WD repeat-containing protein VIP3 (VIP3), Arabidopsis thaliana

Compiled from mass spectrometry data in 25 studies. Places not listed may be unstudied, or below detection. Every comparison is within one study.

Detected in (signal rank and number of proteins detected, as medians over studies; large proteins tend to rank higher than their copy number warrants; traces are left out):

- seed  rank 1600 of 4600 (2 studies, 910 to 2300)
- cultured cells  rank 1800 of 5100 (2 studies, 1300 to 2200)
- seedling  rank 2000 of 5000 (9 studies, middle half 1900 to 2500)
- cell suspension culture  rank 2000 of 4800 (1 study)
- shoot  rank 2100 of 5000 (2 studies, 710 to 3400)
- mature pollen  rank 1800 of 3700 (1 study)
- root  rank 2900 of 6600 (5 studies, 440 to 5300)
- whole plant  rank 3900 of 8400 (2 studies, 2200 to 5500)

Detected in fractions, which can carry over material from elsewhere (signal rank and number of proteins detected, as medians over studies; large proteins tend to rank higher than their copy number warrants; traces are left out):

- seed, monosomes  rank 1500 of 6300 (1 study)
- seed, polysomes  rank 1700 of 6400 (1 study)
- cell suspension culture, soluble fraction  rank 1800 of 6000 (1 study)

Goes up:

- 48 h vs 26 h after imbibition, in seeds of Arabidopsis thaliana Col-0: 4.4× (n=3)
- carbon starvation vs control with carbon, in atg8 nine-gene mutant, in Arabidopsis thaliana plants: 3.3× (n=4)

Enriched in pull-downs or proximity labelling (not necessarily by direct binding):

- TurboID-ROP6 pull-down vs TurboID-YFP alone, both mock-treated, in streptavidin pull-downs from 7-day-old Arabidopsis thaliana seedlings expressing TurboID-Venus-ROP6 vs streptavidin pull-downs from 7-day-old Arabidopsis thaliana seedlings expressing TurboID-YFP: quantified only in ROP6 mock (n=3)